# Nmnat1 Nicotinamide/nicotinic acid mononucleotide adenylyltransferase 1, Mus musculus

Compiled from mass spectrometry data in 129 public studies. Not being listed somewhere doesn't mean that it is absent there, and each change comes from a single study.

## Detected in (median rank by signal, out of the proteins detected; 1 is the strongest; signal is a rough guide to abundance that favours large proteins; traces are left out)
  adipose tissue; no. 1600 of 6500 (1 study)
  skeletal muscle; no. 2600 of 6200 (2 studies, 1400 to 3700)
  Hepa 1-6 cells; no. 2200 of 4500 (1 study)
  hepatocytes; no. 2800 of 6600 (3 studies, 2200 to 3800)
  mast cells; no. 3000 of 6600 (1 study)
  brown adipose tissue; no. 2700 of 5400 (4 studies, 1500 to 5000)
  retinal progenitor cells; no. 2600 of 4700 (1 study)
  heart; no. 3100 of 6500 (3 studies, 2800 to 4800)
  astrocytes; no. 3100 of 6200 (1 study)
  liver; no. 3000 of 5700 (43 studies, middle half 2600 to 3500)
  kidney tubules; no. 3100 of 6100 (2 studies)
  soleus muscle; no. 2800 of 4800 (3 studies, 2500 to 2800)
  glomerulus; no. 3400 of 7200 (2 studies, 2700 to 4200)
  forebrain excitatory neurons; no. 2800 of 4700 (1 study)
  retina; no. 3300 of 6100 (3 studies, 2100 to 3800)
  jejunum; no. 3800 of 7600 (2 studies, 2000 to 5500)
  colon epithelial cells; no. 3800 of 7700 (1 study)
  Th2 cells; no. 3700 of 7200 (2 studies, 3600 to 3800)
  BV-2 cells; no. 3800 of 7100 (2 studies, 2400 to 5200)
  glomeruli; no. 4500 of 9700 (1 study)
  C2C12 cells; no. 4000 of 7200 (1 study)
  microglia; no. 3900 of 6700 (4 studies, 3000 to 5600)
  hippocampus; no. 4400 of 8400 (1 study)
  round spermatids; no. 4000 of 7000 (1 study)
  small intestine; no. 4000 of 6900 (1 study)
  kidney; no. 4000 of 6700 (8 studies, middle half 3500 to 4500)
  hepatoma cells; no. 4500 of 8600 (1 study)
  embryonic stem cells; no. 3800 of 6200 (8 studies, middle half 2900 to 4600)
  kidney glomerulus; no. 4600 of 8800 (1 study)
  neural progenitor cells; no. 3900 of 6300 (1 study)
  splenic red pulp macrophages; no. 4000 of 6400 (1 study)
  N9 microglia; no. 4000 of 6300 (1 study)
  CD8+ T cells; no. 4400 of 7400 (4 studies, 4200 to 4600)
  ML-1 cells; no. 4400 of 7100 (1 study)
  spinal cord stem cell cultures; no. 4700 of 7700 (1 study)
  E0771 cells; no. 4200 of 6000 (1 study)
  T cells; no. 4200 of 6100 (1 study)
  brain; no. 5400 of 10000 (2 studies, 5000 to 5900)
  cerebellum; no. 4500 of 6900 (3 studies)
  pluripotent stem cells; no. 4600 of 7000 (1 study)
  thymus; no. 4900 of 7900 (2 studies, 4700 to 5000)
  spermatocytes; no. 4600 of 7000 (1 study)
  neuroblastoma tumor; no. 5000 of 8200 (2 studies, 4300 to 5800)
  anterior presomitic mesoderm; no. 5100 of 7800 (1 study)
  intestine; no. 5200 of 8000 (1 study)
  posterior presomitic mesoderm; no. 5200 of 7800 (1 study)
  striatum; no. 5700 of 8800 (1 study)
  testis; no. 5700 of 8600 (1 study)
  colon; no. 6100 of 9400 (2 studies, 6100 to 6200)
  lung; no. 6300 of 9700 (1 study)

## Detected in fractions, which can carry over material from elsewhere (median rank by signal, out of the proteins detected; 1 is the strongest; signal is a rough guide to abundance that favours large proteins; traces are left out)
  liver, pericentric heterochromatin; no. 400 of 2100 (1 study)
  liver, nucleus; no. 690 of 2800 (1 study)

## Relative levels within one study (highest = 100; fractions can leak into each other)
  liver pericentric heterochromatin 100, liver nucleus 28, brain pericentric heterochromatin 8, brain nucleus 3
  liver 100, kidney 72, brain 45

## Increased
  72 h of epiblast-like cell induction vs untreated, in mouse embryonic stem cells (E14TG2a) differentiated towards epiblast-like cells: 2.3× (n=4)
  48 h vs 0 h, in mouse embryonic stem cell-derived gastruloids: 1.6× (n=3)
  72 h vs 0 h, in mouse embryonic stem cell-derived gastruloids: quantified only in 72 h (n=3)
  96 h vs 0 h, in mouse embryonic stem cell-derived gastruloids: quantified only in 96 h (n=3)
  120 h vs 0 h, in mouse embryonic stem cell-derived gastruloids: quantified only in 120 h (n=3)
  4 weeks vs 1 week of age, in kidney of C57BL/6J mice: 1.7× (n=10)
  Coasy ASO vs control ASO, both on CDAHFD, in liver of mice: 1.5× (n=6)
  APP NL-G-F knock-in vs wild type, 12 months old, in CD11b-positive microglia isolated from cerebrum of mice: quantified only in APP-KI 12 mo (n=3)
  cold (5 °C) vs thermoneutral (30 °C), 3 weeks, in subcutaneous white adipose tissue of male C57BL/6J mice: 2.1× (n=5)

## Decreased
  anti-IgM + IL-4 (40 h) vs naive, in B cells purified from lymph nodes of adult C57BL/6 mice: 2.2× (n=3)
  Compound 27 Elovl1 inhibitor (5 days) vs vehicle, in cytoplasmic fraction of bone marrow cells from INR leukemic mice co-cultured with bone marrow endothelial cells: 1.7× (n=3)
  FOXK1 overexpression vs empty vector, non-stimulated, in primary CD4+ T cells from mice transduced with a Foxk1 vector vs primary CD4+ T cells from mice transduced with an empty vector: 1.5× (n=4)
  DEN-induced tumor vs saline-treated liver, in mitochondria isolated from liver of adult C3H/HeJ mice: 1.9× (n=8)
  CDAHFD vs regular chow, in liver of mice: 1.6× (n=6)
  hepatocyte-specific Atg7 knockout vs control, in cytoplasmic fraction of livers from 3-month-old C57BL/6 mice: 2×
  IL-4 and IL-33 vs untreated, in cultured primary mouse mast cells: 2× (n=4)
  IgE, IL-4 and IL-33 vs untreated, in cultured primary mouse mast cells: 2.2× (n=4)
  E17 vs E15.5, in polysome fraction from neocortex of CD-1 mice: 1.9× (n=3)

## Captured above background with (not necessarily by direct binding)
  PROX1 pull-down vs IgG control, with benzonase, in benzonase-treated chromatin immunoprecipitates from formaldehyde-crosslinked liver of C57BL/6N mice: 2.1× (n=4)
  BMAL1 pull-down vs IgG control, with benzonase, in benzonase-treated chromatin immunoprecipitates from formaldehyde-crosslinked liver of C57BL/6N mice: 2.5× (n=4)

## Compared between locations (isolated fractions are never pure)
  kidney vs brain, in Mus musculus: 1.6× higher (n=2)
  kidney vs liver, ZT4, in Mus musculus nuclear extract: 1.6× lower (n=3)
  kidney vs liver, ZT7, in Mus musculus nuclear extract: 2.5× lower (n=3)
  liver vs brain, in Mus musculus: 2.2× higher (n=2)
  lung vs liver, ZT7, in Mus musculus nuclear extract: 12× lower (n=3)
  lung vs liver, ZT10, in Mus musculus nuclear extract: 6.1× lower (n=3)
  nucleus vs whole cell input, in mouse neural stem cells: 1.6× higher (n=4)

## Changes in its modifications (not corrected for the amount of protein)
  S137 phosphorylation (Q9EPA7): dexamethasone vs untreated, both insulin-stimulated, in mouse 3T3-L1 adipocytes differentiated in culture: 2× lower (n=4)
  S137 phosphorylation (Q9EPA7): TNF vs untreated, both insulin-stimulated, in mouse 3T3-L1 adipocytes differentiated in culture: 1.5× lower (n=4)
  S137 phosphorylation (Q9EPA7): dexamethasone vs untreated, both unstimulated, in mouse 3T3-L1 adipocytes differentiated in culture: 1.8× lower (n=4)
  S137 phosphorylation (Q9EPA7): JAK2 V617F vs wild-type JAK2, both untreated, in mouse Ba/F3 pro-B cells expressing JAK2: quantified only in WT untreated (n=4)
  S137 phosphorylation (Q9EPA7): EPO vs untreated, wild-type JAK2, in mouse Ba/F3 pro-B cells expressing JAK2: quantified only in WT untreated (n=4)